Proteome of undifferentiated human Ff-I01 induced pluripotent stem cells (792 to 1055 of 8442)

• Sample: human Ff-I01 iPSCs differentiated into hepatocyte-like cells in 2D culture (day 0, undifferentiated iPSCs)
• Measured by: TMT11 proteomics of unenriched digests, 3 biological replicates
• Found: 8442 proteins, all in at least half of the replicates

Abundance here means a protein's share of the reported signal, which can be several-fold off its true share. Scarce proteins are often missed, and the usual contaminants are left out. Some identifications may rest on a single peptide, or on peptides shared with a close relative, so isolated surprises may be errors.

| rank | gene | accession | name | amount (%) |
| --- | --- | --- | --- | --- |
| 792 | JPT2 | Q9H910 | Jupiter microtubule associated homolog 2 | 0.028 |
| 793 | TTLL12 | Q14166 | Tubulin--tyrosine ligase-like protein 12 | 0.028 |
| 794 | CANX | P27824 | Calnexin | 0.028 |
| 795 | YLPM1 | P49750 | YLP motif-containing protein 1 | 0.028 |
| 796 | SDHA | P31040 | Succinate dehydrogenase [ubiquinone] flavoprotein subunit, mitochondrial | 0.028 |
| 797 | TRA2B | P62995 | Transformer-2 protein homolog beta | 0.028 |
| 798 | CARS1 | P49589 | Cysteine--tRNA ligase, cytoplasmic | 0.028 |
| 799 | ATP5F1C | P36542 | ATP synthase F(1) complex subunit gamma, mitochondrial | 0.028 |
| 800 | KRT19 | P08727 | Keratin, type I cytoskeletal 19 | 0.028 |
| 801 | HARS1 | P12081 | Histidine--tRNA ligase, cytoplasmic | 0.027 |
| 802 | PPP1R12A | O14974 | Protein phosphatase 1 regulatory subunit 12A | 0.027 |
| 803 | IST1 | P53990 | IST1 homolog | 0.027 |
| 804 | DNAJC8 | O75937 | DnaJ homolog subfamily C member 8 | 0.027 |
| 805 | CAPN1 | P07384 | Calpain-1 catalytic subunit | 0.027 |
| 806 | RPL26 | P61254 | Large ribosomal subunit protein uL24 | 0.027 |
| 807 | SMARCA4 | P51532 | SWI/SNF-related matrix-associated actin-dependent regulator of chromatin subfamily A member 4 | 0.027 |
| 808 | LMNA | P02545 | Prelamin-A/C | 0.027 |
| 809 | EEA1 | Q15075 | Early endosome antigen 1 | 0.027 |
| 810 | MCCC2 | Q9HCC0 | Methylcrotonoyl-CoA carboxylase beta chain, mitochondrial | 0.027 |
| 811 | CRKL | P46109 | Crk-like protein | 0.027 |
| 812 | TAGLN | Q01995 | Transgelin | 0.027 |
| 813 | EML4 | Q9HC35 | Echinoderm microtubule-associated protein-like 4 | 0.027 |
| 814 | EIF4H | Q15056 | Eukaryotic translation initiation factor 4H | 0.027 |
| 815 | ACTR1A | P61163 | Alpha-centractin | 0.027 |
| 816 | PNP | P00491 | Purine nucleoside phosphorylase | 0.027 |
| 817 | UQCRC1 | P31930 | Cytochrome b-c1 complex subunit 1, mitochondrial | 0.027 |
| 818 | U2AF1 | Q01081 | Splicing factor U2AF 35 kDa subunit | 0.027 |
| 819 | UBA3 | Q8TBC4 | NEDD8-activating enzyme E1 catalytic subunit | 0.027 |
| 820 | LSM6 | P62312 | U6 snRNA-associated Sm-like protein LSm6 | 0.027 |
| 821 | ERH | P84090 | Enhancer of rudimentary homolog | 0.027 |
| 822 | ATP5PF | P18859 | ATP synthase peripheral stalk subunit F6, mitochondrial | 0.027 |
| 823 | SEPT11 | D6RGI3 | Septin-11 | 0.027 |
| 824 | UMPS | P11172 | Uridine 5'-monophosphate synthase | 0.027 |
| 825 | GNPDA1 | P46926 | Glucosamine-6-phosphate deaminase 1 | 0.027 |
| 826 | NAE1 | Q13564 | NEDD8-activating enzyme E1 regulatory subunit | 0.026 |
| 827 | PITPNB | P48739 | Phosphatidylinositol transfer protein beta isoform | 0.026 |
| 828 | TAGLN2 | P37802 | Transgelin-2 | 0.026 |
| 829 | ERP29 | P30040 | Endoplasmic reticulum resident protein 29 | 0.026 |
| 830 | NSFL1C | J3QK90 | NSFL1 cofactor p47 | 0.026 |
| 831 | KIF2C | Q99661 | Kinesin-like protein KIF2C | 0.026 |
| 832 | UBR5 | O95071 | E3 ubiquitin-protein ligase UBR5 | 0.026 |
| 833 | DNAJA1 | P31689 | DnaJ homolog subfamily A member 1 | 0.026 |
| 834 | SRSF2 | Q01130 | Serine/arginine-rich splicing factor 2 | 0.026 |
| 835 | RBBP4 | Q09028 | Histone-binding protein RBBP4 | 0.026 |
| 836 | TBL3 | Q12788 | Transducin beta-like protein 3 | 0.026 |
| 837 | EIF3H | B3KS98 | Eukaryotic translation initiation factor 3 subunit H | 0.026 |
| 838 | FDPS | P14324 | Farnesyl pyrophosphate synthase | 0.026 |
| 839 | RPS20 | P60866 | Small ribosomal subunit protein uS10 | 0.026 |
| 840 | PCM1 | Q15154 | Pericentriolar material 1 protein | 0.026 |
| 841 | SH3GL1 | Q99961 | Endophilin-A2 | 0.026 |
| 842 | ACADM | Q5T4U5 | Medium-chain specific acyl-CoA dehydrogenase, mitochondrial | 0.026 |
| 843 | IPO9 | Q96P70 | Importin-9 | 0.026 |
| 844 | VBP1 | P61758 | Prefoldin subunit 3 | 0.026 |
| 845 | RBM39 | Q14498 | RNA-binding protein 39 | 0.026 |
| 846 | VASP | P50552 | Vasodilator-stimulated phosphoprotein | 0.026 |
| 847 | NOL11 | Q9H8H0 | Nucleolar protein 11 | 0.026 |
| 848 | TMSB15B | P0CG35 | Thymosin beta-15B | 0.026 |
| 849 | NUP153 | P49790 | Nuclear pore complex protein Nup153 | 0.026 |
| 850 | PSMD7 | P51665 | 26S proteasome non-ATPase regulatory subunit 7 | 0.026 |
| 851 | NOC2L | Q9Y3T9 | Nucleolar complex protein 2 homolog | 0.026 |
| 852 | FKBP5 | Q13451 | Peptidyl-prolyl cis-trans isomerase FKBP5 | 0.026 |
| 853 | ECI2 | O75521 | Enoyl-CoA delta isomerase 2 | 0.026 |
| 854 | EIF4E | P06730 | Eukaryotic translation initiation factor 4E | 0.026 |
| 855 | CYFIP1 | Q7L576 | Cytoplasmic FMR1-interacting protein 1 | 0.026 |
| 856 | PLCG1 | P19174 | 1-phosphatidylinositol 4,5-bisphosphate phosphodiesterase gamma-1 | 0.026 |
| 857 | TSN | E9PGT1 | Translin | 0.025 |
| 858 | TXLNA | P40222 | Alpha-taxilin | 0.025 |
| 859 | CRMP1 | E9PD68 | Dihydropyrimidinase-related protein 1 | 0.025 |
| 860 | GEMIN5 | Q8TEQ6 | Gem-associated protein 5 | 0.025 |
| 861 | NOP56 | O00567 | Nucleolar protein 56 | 0.025 |
| 862 | MRTO4 | Q9UKD2 | mRNA turnover protein 4 homolog | 0.025 |
| 863 | PTK7 | Q13308 | Inactive tyrosine-protein kinase 7 | 0.025 |
| 864 | DCTN2 | F5H2S7 | Dynactin subunit 2 | 0.025 |
| 865 | AP1B1 | Q10567 | AP-1 complex subunit beta-1 | 0.025 |
| 866 | TLN2 | Q9Y4G6 | Talin-2 | 0.025 |
| 867 | SARS1 | P49591 | Serine--tRNA ligase, cytoplasmic | 0.025 |
| 868 | PMPCA | Q10713 | Mitochondrial-processing peptidase subunit alpha | 0.025 |
| 869 | UBA6 | A0AVT1 | Ubiquitin-like modifier-activating enzyme 6 | 0.025 |
| 870 | MAGED2 | Q9UNF1 | Melanoma-associated antigen D2 | 0.025 |
| 871 | RAB3GAP2 | Q9H2M9 | Rab3 GTPase-activating protein non-catalytic subunit | 0.025 |
| 872 | DAZAP1 | Q96EP5 | DAZ-associated protein 1 | 0.025 |
| 873 | PLAA | Q9Y263 | Phospholipase A-2-activating protein | 0.025 |
| 874 | ITGA6 | C9JK10 | Integrin alpha-6 | 0.025 |
| 875 | AIFM1 | O95831 | Apoptosis-inducing factor 1, mitochondrial | 0.025 |
| 876 | SUPT5H | O00267 | Transcription elongation factor SPT5 | 0.025 |
| 877 | THOP1 | P52888 | Thimet oligopeptidase | 0.025 |
| 878 | GPD2 | P43304 | Glycerol-3-phosphate dehydrogenase, mitochondrial | 0.025 |
| 879 | FUBP3 | Q96I24 | Far upstream element-binding protein 3 | 0.025 |
| 880 | ATAD3A | Q9NVI7 | ATPase family AAA domain-containing protein 3A | 0.025 |
| 881 | FNBP1L | Q5T0N5 | Formin-binding protein 1-like | 0.025 |
| 882 | PAFAH1B3 | Q15102 | Platelet-activating factor acetylhydrolase IB subunit alpha1 | 0.025 |
| 883 | RPS10 | P46783 | Small ribosomal subunit protein eS10 | 0.025 |
| 884 | PACSIN2 | Q9UNF0 | Protein kinase C and casein kinase substrate in neurons protein 2 | 0.025 |
| 885 | NAPA | P54920 | Alpha-soluble NSF attachment protein | 0.025 |
| 886 | PDS5A | Q29RF7 | Sister chromatid cohesion protein PDS5 homolog A | 0.025 |
| 887 | RPS5 | M0R0F0 | 40S ribosomal protein S5 | 0.025 |
| 888 | TMOD3 | Q9NYL9 | Tropomodulin-3 | 0.025 |
| 889 | GSTO1 | P78417 | Glutathione S-transferase omega-1 | 0.025 |
| 890 | DPPA4 | Q7L190 | Developmental pluripotency-associated protein 4 | 0.025 |
| 891 | PSMD12 | O00232 | 26S proteasome non-ATPase regulatory subunit 12 | 0.025 |
| 892 | TIMM44 | O43615 | Mitochondrial import inner membrane translocase subunit TIM44 | 0.025 |
| 893 | MTA1 | Q13330 | Metastasis-associated protein MTA1 | 0.025 |
| 894 | COX4I1 | P13073 | Cytochrome c oxidase subunit 4 isoform 1, mitochondrial | 0.025 |
| 895 | DUT | P33316 | Deoxyuridine 5'-triphosphate nucleotidohydrolase, mitochondrial | 0.024 |
| 896 | SNU13 | P55769 | NHP2-like protein 1 | 0.024 |
| 897 | ALDH1B1 | P30837 | Aldehyde dehydrogenase X, mitochondrial | 0.024 |
| 898 | IGF2BP2 | F8W930 | Insulin-like growth factor 2 mRNA-binding protein 2 | 0.024 |
| 899 | NUP160 | Q12769 | Nuclear pore complex protein Nup160 | 0.024 |
| 900 | AFG3L2 | Q9Y4W6 | Mitochondrial inner membrane m-AAA protease component AFG3L2 | 0.024 |
| 901 | CSNK2B | Q5SRQ6 | Casein kinase II subunit beta | 0.024 |
| 902 | CPT2 | P23786 | Carnitine O-palmitoyltransferase 2, mitochondrial | 0.024 |
| 903 | PHF6 | Q8IWS0 | PHD finger protein 6 | 0.024 |
| 904 | EIF2S2 | P20042 | Eukaryotic translation initiation factor 2 subunit 2 | 0.024 |
| 905 | ANP32B | Q92688 | Acidic leucine-rich nuclear phosphoprotein 32 family member B | 0.024 |
| 906 | FLOT2 | Q14254 | Flotillin-2 | 0.024 |
| 907 | ZMYND8 | Q9ULU4 | MYND-type zinc finger-containing chromatin reader ZMYND8 | 0.024 |
| 908 | HSP90AB2P | Q58FF8 | Putative heat shock protein HSP 90-beta 2 | 0.024 |
| 909 | DRG1 | Q9Y295 | Developmentally-regulated GTP-binding protein 1 | 0.024 |
| 910 | LASP1 | Q14847 | LIM and SH3 domain protein 1 | 0.024 |
| 911 | CPNE3 | O75131 | Copine-3 | 0.024 |
| 912 | OGT | O15294 | UDP-N-acetylglucosamine--peptide N-acetylglucosaminyltransferase 110 kDa subunit | 0.024 |
| 913 | RRM2 | P31350 | Ribonucleoside-diphosphate reductase subunit M2 | 0.024 |
| 914 | AHCYL1 | O43865 | S-adenosylhomocysteine hydrolase-like protein 1 | 0.024 |
| 915 | MAGOH | P61326 | Protein mago nashi homolog | 0.024 |
| 916 | SF1 | Q15637 | Splicing factor 1 | 0.024 |
| 917 | GRB2 | P62993 | Growth factor receptor-bound protein 2 | 0.024 |
| 918 | HADHB | P55084 | Trifunctional enzyme subunit beta, mitochondrial | 0.024 |
| 919 | CIAPIN1 | Q6FI81 | Anamorsin | 0.024 |
| 920 | SCFD1 | Q8WVM8 | Sec1 family domain-containing protein 1 | 0.024 |
| 921 | ETFB | P38117 | Electron transfer flavoprotein subunit beta | 0.024 |
| 922 | SGTA | O43765 | Small glutamine-rich tetratricopeptide repeat-containing protein alpha | 0.024 |
| 923 | HIBCH | Q6NVY1 | 3-hydroxyisobutyryl-CoA hydrolase, mitochondrial | 0.024 |
| 924 | TOMM70 | O94826 | Mitochondrial import receptor subunit TOM70 | 0.024 |
| 925 | NIPSNAP1 | Q9BPW8 | Protein NipSnap homolog 1 | 0.024 |
| 926 | JUP | P14923 | Junction plakoglobin | 0.024 |
| 927 | SSBP1 | Q04837 | Single-stranded DNA-binding protein, mitochondrial | 0.024 |
| 928 | RPL38 | P63173 | Large ribosomal subunit protein eL38 | 0.023 |
| 929 | TJP2 | Q9UDY2 | Tight junction protein 2 | 0.023 |
| 930 | ADD1 | P35611 | Alpha-adducin | 0.023 |
| 931 | NHERF1 | O14745 | Na(+)/H(+) exchange regulatory cofactor NHE-RF1 | 0.023 |
| 932 | ALPL | P05186 | Alkaline phosphatase, tissue-nonspecific isozyme | 0.023 |
| 933 | PGM3 | O95394 | Phosphoacetylglucosamine mutase | 0.023 |
| 934 | SNW1 | Q13573 | SNW domain-containing protein 1 | 0.023 |
| 935 | NOP2 | P46087 | 28S rRNA (cytosine(4447)-C(5))-methyltransferase | 0.023 |
| 936 | CUL3 | Q13618 | Cullin-3 | 0.023 |
| 937 | ARF4 | P18085 | ADP-ribosylation factor 4 | 0.023 |
| 938 | AP2M1 | Q96CW1 | AP-2 complex subunit mu | 0.023 |
| 939 | PPP2R2A | P63151 | Serine/threonine-protein phosphatase 2A 55 kDa regulatory subunit B alpha isoform | 0.023 |
| 940 | CLTA | P09496 | Clathrin light chain A | 0.023 |
| 941 | SORD | Q00796 | Sorbitol dehydrogenase | 0.023 |
| 942 | PGLS | O95336 | 6-phosphogluconolactonase | 0.023 |
| 943 | ANP32E | Q9BTT0 | Acidic leucine-rich nuclear phosphoprotein 32 family member E | 0.023 |
| 944 | CALD1 | Q05682 | Caldesmon | 0.023 |
| 945 | MYO6 | E7EW20 | Unconventional myosin-VI | 0.023 |
| 946 | PRPF6 | O94906 | Pre-mRNA-processing factor 6 | 0.023 |
| 947 | SRSF7 | Q16629 | Serine/arginine-rich splicing factor 7 | 0.023 |
| 948 | SRP54 | P61011 | Signal recognition particle subunit SRP54 | 0.023 |
| 949 | PYGB | P11216 | Glycogen phosphorylase, brain form | 0.023 |
| 950 | GTF3C1 | Q12789 | General transcription factor 3C polypeptide 1 | 0.023 |
| 951 | PCNP | Q8WW12 | PEST proteolytic signal-containing nuclear protein | 0.023 |
| 952 | PMPCB | O75439 | Mitochondrial-processing peptidase subunit beta | 0.023 |
| 953 | ACAT1 | P24752 | Acetyl-CoA acetyltransferase, mitochondrial | 0.023 |
| 954 | IDI1 | Q13907 | Isopentenyl-diphosphate Delta-isomerase 1 | 0.023 |
| 955 | TRMT10C | Q7L0Y3 | tRNA methyltransferase 10 homolog C | 0.023 |
| 956 | FARSA | Q9Y285 | Phenylalanine--tRNA ligase alpha subunit | 0.023 |
| 957 | PBRM1 | Q86U86 | Protein polybromo-1 | 0.023 |
| 958 | PSMB5 | P28074 | Proteasome subunit beta type-5 | 0.023 |
| 959 | CUL4B | K4DI93 | Cullin-4B | 0.023 |
| 960 | MFGE8 | F5H7N9 | Lactadherin | 0.023 |
| 961 | PAK1 | Q13153 | Serine/threonine-protein kinase PAK 1 | 0.023 |
| 962 | NUP54 | Q7Z3B4 | Nucleoporin p54 | 0.022 |
| 963 | GNAI2 | P04899 | Guanine nucleotide-binding protein G(i) subunit alpha-2 | 0.022 |
| 964 | ARFGEF1 | Q9Y6D6 | Brefeldin A-inhibited guanine nucleotide-exchange protein 1 | 0.022 |
| 965 | AKAP9 | Q99996 | A-kinase anchor protein 9 | 0.022 |
| 966 | EIF3J | O75822 | Eukaryotic translation initiation factor 3 subunit J | 0.022 |
| 967 | ANKRD17 | O75179 | Ankyrin repeat domain-containing protein 17 | 0.022 |
| 968 | RSF1 | Q96T23 | Remodeling and spacing factor 1 | 0.022 |
| 969 | GTPBP4 | Q9BZE4 | GTP-binding protein 4 | 0.022 |
| 970 | EPPK1 | P58107 | Epiplakin | 0.022 |
| 971 | ROCK1 | Q13464 | Rho-associated protein kinase 1 | 0.022 |
| 972 | AK2 | F8W1A4 | Adenylate kinase 2, mitochondrial | 0.022 |
| 973 | RNH1 | P13489 | Ribonuclease inhibitor | 0.022 |
| 974 | CPSF1 | Q10570 | Cleavage and polyadenylation specificity factor subunit 1 | 0.022 |
| 975 | CASP3 | P42574 | Caspase-3 | 0.022 |
| 976 | DST | Q03001 | Dystonin | 0.022 |
| 977 | H1-5 | P16401 | Histone H1.5 | 0.022 |
| 978 | PYCR1 | P32322 | Pyrroline-5-carboxylate reductase 1, mitochondrial | 0.022 |
| 979 | PUS7 | Q96PZ0 | Pseudouridylate synthase 7 homolog | 0.022 |
| 980 | ADD2 | P35612 | Beta-adducin | 0.022 |
| 981 | CELF1 | G5EA30 | CUGBP Elav-like family member 1 | 0.022 |
| 982 | PPP6C | O00743 | Serine/threonine-protein phosphatase 6 catalytic subunit | 0.022 |
| 983 | RPL35 | P42766 | Large ribosomal subunit protein uL29 | 0.022 |
| 984 | BOLA2 | Q9H3K6 | BolA-like protein 2 | 0.022 |
| 985 | RRAS2 | P62070 | Ras-related protein R-Ras2 | 0.022 |
| 986 | UBE2M | P61081 | NEDD8-conjugating enzyme Ubc12 | 0.022 |
| 987 | BCL2L2 | Q92843 | Bcl-2-like protein 2 | 0.022 |
| 988 | CALM2 | H0Y7A7 | Calmodulin | 0.022 |
| 989 | IVD | P26440 | Isovaleryl-CoA dehydrogenase, mitochondrial | 0.022 |
| 990 | RAD21 | O60216 | Double-strand-break repair protein rad21 homolog | 0.022 |
| 991 | ZYX | Q15942 | Zyxin | 0.022 |
| 992 | DLST | P36957 | Dihydrolipoyllysine-residue succinyltransferase component of 2-oxoglutarate dehydrogenase complex, mitochondrial | 0.022 |
| 993 | CDK11B | P21127 | Cyclin-dependent kinase 11B | 0.022 |
| 994 | TFAM | Q00059 | Transcription factor A, mitochondrial | 0.022 |
| 995 | PRPF4 | O43172 | U4/U6 small nuclear ribonucleoprotein Prp4 | 0.022 |
| 996 | PSMB3 | P49720 | Proteasome subunit beta type-3 | 0.022 |
| 997 | PCCB | E9PDR0 | Propionyl-CoA carboxylase beta chain, mitochondrial | 0.022 |
| 998 | FERMT2 | Q96AC1 | Fermitin family homolog 2 | 0.021 |
| 999 | TARDBP | Q13148 | TAR DNA-binding protein 43 | 0.021 |
| 1000 | LAMC1 | P11047 | Laminin subunit gamma-1 | 0.021 |
| 1001 | PYGL | P06737 | Glycogen phosphorylase, liver form | 0.021 |
| 1002 | PSMA2 | P25787 | Proteasome subunit alpha type-2 | 0.021 |
| 1003 | RRP1B | Q14684 | Ribosomal RNA processing protein 1 homolog B | 0.021 |
| 1004 | CSRP2 | F8VW96 | Cysteine and glycine-rich protein 2 | 0.021 |
| 1005 | GDI1 | P31150 | Rab GDP dissociation inhibitor alpha | 0.021 |
| 1006 | VPS29 | Q9UBQ0 | Vacuolar protein sorting-associated protein 29 | 0.021 |
| 1007 | ETFA | P13804 | Electron transfer flavoprotein subunit alpha, mitochondrial | 0.021 |
| 1008 | SH3BGRL | O75368 | Adapter SH3BGRL | 0.021 |
| 1009 | ALYREF | Q86V81 | THO complex subunit 4 | 0.021 |
| 1010 | PSMB6 | P28072 | Proteasome subunit beta type-6 | 0.021 |
| 1011 | ESYT1 | Q9BSJ8 | Extended synaptotagmin-1 | 0.021 |
| 1012 | DPP3 | Q9NY33 | Dipeptidyl peptidase 3 | 0.021 |
| 1013 | THRAP3 | Q9Y2W1 | Thyroid hormone receptor-associated protein 3 | 0.021 |
| 1014 | VPS35 | Q96QK1 | Vacuolar protein sorting-associated protein 35 | 0.021 |
| 1015 | COPS2 | P61201 | COP9 signalosome complex subunit 2 | 0.021 |
| 1016 | CPVL | Q9H3G5 | Probable serine carboxypeptidase CPVL | 0.021 |
| 1017 | THYN1 | Q9P016 | Thymocyte nuclear protein 1 | 0.021 |
| 1018 | ZNF638 | Q14966 | Zinc finger protein 638 | 0.021 |
| 1019 | RALY | Q9UKM9 | RNA-binding protein Raly | 0.021 |
| 1020 | PDXDC1 | Q6P996 | Pyridoxal-dependent decarboxylase domain-containing protein 1 | 0.021 |
| 1021 | NPLOC4 | Q8TAT6 | Nuclear protein localization protein 4 homolog | 0.021 |
| 1022 | MRE11 | P49959 | Double-strand break repair protein MRE11 | 0.021 |
| 1023 | SUCLA2 | F5GXC8 | Succinyl-CoA ligase | 0.021 |
| 1024 | COPS6 | E7EM64 | COP9 signalosome complex subunit 6 | 0.021 |
| 1025 | PFKL | P17858 | ATP-dependent 6-phosphofructokinase, liver type | 0.021 |
| 1026 | RO60 | P10155 | RNA-binding protein RO60 | 0.021 |
| 1027 | PCCA | P05165 | Propionyl-CoA carboxylase alpha chain, mitochondrial | 0.021 |
| 1028 | CDC42BPB | Q9Y5S2 | Serine/threonine-protein kinase MRCK beta | 0.021 |
| 1029 | HDGFL2 | Q7Z4V5 | Hepatoma-derived growth factor-related protein 2 | 0.021 |
| 1030 | RFC2 | P35250 | Replication factor C subunit 2 | 0.021 |
| 1031 | ADNP | Q9H2P0 | Activity-dependent neuroprotector homeobox protein | 0.021 |
| 1032 | TSR1 | Q2NL82 | Pre-rRNA-processing protein TSR1 homolog | 0.021 |
| 1033 | EIF3M | Q7L2H7 | Eukaryotic translation initiation factor 3 subunit M | 0.021 |
| 1034 | EDC4 | Q6P2E9 | Enhancer of mRNA-decapping protein 4 | 0.021 |
| 1035 | ABCF1 | Q8NE71 | ATP-binding cassette sub-family F member 1 | 0.021 |
| 1036 | ERP44 | Q9BS26 | Endoplasmic reticulum resident protein 44 | 0.021 |
| 1037 | BRD4 | O60885 | Bromodomain-containing protein 4 | 0.021 |
| 1038 | PTK2 | H0YBP1 | Focal adhesion kinase 1 | 0.021 |
| 1039 | ACP1 | P24666 | Low molecular weight phosphotyrosine protein phosphatase | 0.021 |
| 1040 | RFC4 | P35249 | Replication factor C subunit 4 | 0.021 |
| 1041 | GSR | P00390 | Glutathione reductase, mitochondrial | 0.021 |
| 1042 | NCKAP1 | Q9Y2A7 | Nck-associated protein 1 | 0.021 |
| 1043 | CHCHD3 | C9JRZ6 | MICOS complex subunit MIC19 | 0.021 |
| 1044 | NEDD8-MDP1 | E9PL57 | Magnesium-dependent phosphatase 1 | 0.021 |
| 1045 | ERLIN2 | O94905 | Erlin-2 | 0.021 |
| 1046 | CSTF2T | Q9H0L4 | Cleavage stimulation factor subunit 2 tau variant | 0.021 |
| 1047 | ANXA5 | P08758 | Annexin A5 | 0.021 |
| 1048 | CTNNB1 | P35222 | Catenin beta-1 | 0.021 |
| 1049 | NXN | Q6DKJ4 | Nucleoredoxin | 0.021 |
| 1050 | CRYZ | Q08257 | Quinone oxidoreductase | 0.02 |
| 1051 | ITGB1 | P05556 | Integrin beta-1 | 0.02 |
| 1052 | PGRMC1 | O00264 | Membrane-associated progesterone receptor component 1 | 0.02 |
| 1053 | ARHGDIA | J3KTF8 | Rho GDP-dissociation inhibitor 1 | 0.02 |
| 1054 | CLINT1 | Q14677 | Clathrin interactor 1 | 0.02 |
| 1055 | METAP1 | P53582 | Methionine aminopeptidase 1 | 0.02 |